Title: Tmem65 Transmembrane protein 65, Rattus norvegicus

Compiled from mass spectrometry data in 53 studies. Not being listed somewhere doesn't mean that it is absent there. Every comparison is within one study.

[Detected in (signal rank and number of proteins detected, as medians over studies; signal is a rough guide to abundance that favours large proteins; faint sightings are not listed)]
• cerebral cortex	no. 210 of 3900 (1 study)
• atrial cardiomyocytes	no. 560 of 4400 (1 study)
• left ventricle	no. 770 of 5400 (1 study)
• right ventricle	no. 780 of 5300 (1 study)
• heart	no. 700 of 3200 (10 studies, middle half 560 to 990)
• spinal cord	no. 1100 of 6700 (2 studies, 680 to 1600)
• cerebellum molecular layer	no. 1000 of 5100 (1 study)
• heart left ventricle	no. 830 of 3300 (3 studies, 300 to 830)
• frontal cortex	no. 1400 of 5800 (2 studies, 430 to 2300)
• trigeminal ganglion	no. 1200 of 4800 (1 study)
• nucleus accumbens	no. 1400 of 5900 (2 studies)
• left atrium	no. 1500 of 5600 (1 study)
• brain	no. 1200 of 3600 (4 studies, 770 to 1700)
• cerebellar white matter	no. 1500 of 4900 (1 study)
• right atrium	no. 1600 of 5700 (1 study)
• medial amygdala	no. 1500 of 4500 (1 study)
• glomerulus	no. 1800 of 6200 (1 study)
• kidney tubules	no. 2000 of 5900 (1 study)
• hippocampus	no. 1700 of 4400 (9 studies, middle half 1200 to 2100)
• neocortex	no. 1500 of 3300 (1 study)
• cardiomyocytes	no. 1800 of 4000 (3 studies, 1400 to 3100)
• cultured neuronal cells	no. 2500 of 6300 (1 study)
• medial prefrontal cortex	no. 2200 of 4500 (1 study)
• submandibular gland	no. 2500 of 4700 (1 study)
• cortical neurons	no. 2600 of 4700 (1 study)
• INS-1E cells	no. 4100 of 10000 (1 study)
• neurointermediate lobe of pituitary	no. 3300 of 6800 (1 study)
• bone marrow mesenchymal stromal cells	no. 3600 of 7300 (1 study)
• R28 cells	no. 2700 of 4200 (1 study)
• kidney	no. 3800 of 7600 (2 studies, 3500 to 4000)
• primitive heart tube	no. 4800 of 7100 (1 study)

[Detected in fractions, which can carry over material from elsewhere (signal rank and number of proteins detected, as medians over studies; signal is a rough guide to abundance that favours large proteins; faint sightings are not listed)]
• right ventricle, mitochondria	no. 390 of 2500 (1 study)
• L6 myoblasts, membranes	no. 1100 of 6200 (1 study)
• frontal cortex, synaptosomes	no. 1700 of 6700 (1 study)
• INS-1E cells, membranes	no. 2400 of 9300 (1 study)

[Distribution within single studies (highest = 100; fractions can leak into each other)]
• left ventricle 100, right ventricle 96, left atrium 30, right atrium 27
• fractions of INS-1E cells: membranes 100, whole 49, nucleus 24

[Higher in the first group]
• membrane-enriched fraction of rat L6 myoblast cell line differentiated into myotubes | 3 days of differentiation vs undifferentiated myoblasts | 1.4-fold (n=3)
• membrane-enriched fraction of rat L6 myoblast cell line differentiated into myotubes | 7-day myotubes vs undifferentiated myoblasts | 1.5-fold (n=3)

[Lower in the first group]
• colonic epithelial cells isolated from male Wistar Munich rats | bile acid diet (1% w/w, 10 days) vs control diet | 1.4-fold (n=5)
• heart tissue of rats | myocardial infarction vs sham operation, 15 days after operation | 1.6-fold (n=3)
• heart tissue of rats | 15 days vs day of myocardial infarction, untreated | 1.8-fold (n=3)
• neonatal rat ventricular myocytes in culture | Tbx18 transduction vs GFP transduction | 1.4-fold (n=5)

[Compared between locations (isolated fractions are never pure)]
• Rattus norvegicus | brain vs liver | quantified only in brain (n=3)
• Rattus norvegicus | cardiac fibroblasts vs cardiomyocytes | 3.2-fold lower (n=3)
• Rattus norvegicus INS-1E cells | membrane fraction vs total lysate | 1.7-fold higher (n=3)
• Rattus norvegicus INS-1E cells | nucleus vs total lysate | 2.1-fold lower (n=3)
• heart tissue of rats | left atrium vs left ventricle | 3.2-fold lower (n=3)
• heart tissue of rats | right atrium vs right ventricle | 3.6-fold lower (n=3)